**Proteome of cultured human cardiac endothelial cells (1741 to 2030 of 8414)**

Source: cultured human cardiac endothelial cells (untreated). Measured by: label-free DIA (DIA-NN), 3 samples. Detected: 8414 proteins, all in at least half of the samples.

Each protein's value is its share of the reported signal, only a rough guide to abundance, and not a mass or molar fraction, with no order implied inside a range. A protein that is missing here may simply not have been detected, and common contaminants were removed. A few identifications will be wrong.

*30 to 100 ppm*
ABCD3
ABCF2
ABLIM1
ACSL3
ACSL4
ACTL6A
ADD3
AFDN
AIFM1
AIP
ALG5
AMPD2
AP1G1
AP3D1
APPL1
ARID1B
ARL8A
ATAD3A
ATP1B1
ATP5PF
ATP6AP1
ATP6V1C1
ATXN10
BAG3
BCAR1
BCAT2
BCL2L13
BOP1
BPNT1
CAPG
CASP3
CCAR1
CCDC50
CCT6B
CD99
CDC5L
CDIPT
CERS2
CGNL1
CHCHD2
CHMP1A
CHMP4B
CHMP5
CHORDC1
CHST14
CIAO2B
CLDN5
CLINT1
CLNS1A
CLU
COA3
COL1A2
COLEC12
COPS3
COPS4
COPS8
CORO7
COX17
CRKL
CRTAP
CRYL1
CSTF2
CUL1
CUL3
CUL4B
CYRIA
DCP1A
DCTN6
DDB2
DDX46
DHRS7
DIABLO
DIAPH2
DNAJA1
DOCK3/DOCK4
ECI1
ECI2
EFL1
EFNB1
EIF2A
ELAC2
EMG1
ENY2
EPS15L1
ERBIN
ERLIN1
ESYT2
FAF2
FAM107B
FAM120A
FAM98A
FHOD1
FNBP1L
FTH1
FUCA1
GCDH
GIMAP1
GIMAP7
GLCE
GMFG
GMPPB
GNG11
GOLGA2
GOLT1B
GRIPAP1
GSDMD
GSPT2
GTF2I
GTPBP1
GUSB
H6PD
HADH
HAS1
HLA-C
HSBP1
HSPA12B
IARS2
IDUA
IGFBP4
ISOC1
ITPA
ITPR3
ITSN1
KDSR
KPNA1
LAMTOR2
LAMTOR3
LEMD2
LIMA1
LONP1
LRRC40
LSM1
MAOA
MBNL1
ME1
MFSD10
MIA3
MIEN1
MINPP1
MRPL21
MRPL34
MRPL37
MRPS10
MT-ATP8
MTMR12
MYBBP1A
MYO5A
NCBP1
NCOA5
NDUFA13
NDUFA5
NDUFAF2
NDUFB6
NDUFS5
NDUFS7
NECTIN2
NIT2
NOP2
NOVA2
NSUN2
NTMT1
NUDT2
NUMB
NUP54
NUP98
NXN
OGDH
OSBP
OSGEP
PBDC1
PCDH12
PCNP
PDAP1
PDGFB
PEF1
PEX11B
PEX14
PGAM5
PHGDH
PICALM
PIK3C2A
PIP4K2C
PKN1
PLAT
PLCB3
POFUT1
POTEI/POTEJ/POTEKP
PPIC
PPIH
PPP4R1
PRKAA1
PRKD2
PRPF40A
PRPF6
PRRC1
PSAT1
PSMB8
PSMD10
PSMD9
PTGFRN
PTRH2
PYCR1
Q6ZSR9 – Uncharacterized protein FLJ45252
RAB18
RAB8A
RABGAP1
RABGGTA
RANBP2
RAP2B
RASA1
RBM12
RBM4
RBMS1
RCN2
RHOB
RPA1
RPL36AL
RTCA
SACM1L
SART3
SCAMP4
SCPEP1
SEC24A
SEC62
SEC63
SERPINB8
SF3B5
SKIC3
SLC16A1
SLC25A22
SLC29A1
SLC30A7
SLK
SLX9
SNRK
SNRNP40
SNW1
SORD
SPART
SPPL2A
SRP68
SRPRA
SRPRB
SRSF4
STK24
STXBP3
SUCLA2
SUMF2
SYNGR2
TAF15
TCERG1
TCIRG1
TGOLN2
TIAL1
TIE1
TIMM8A
TMCO1
TMED3
TMEM11
TMEM167A
TMEM205
TPR
TRAM1
TRAP1
TRIM22
TRIOBP
TRIP11
TRIR
TRO/MAGED2
TXLNA
UAP1
UBL5
UBQLN1
UBR4
UCHL5
UFL1
UNC45A
UQCRH
UQCRQ
URM1
USP10
USP7
USP9X
USP9Y/USP9X
UTRN
VAV2
VPS13C
XPOT
YES1
ZNRD2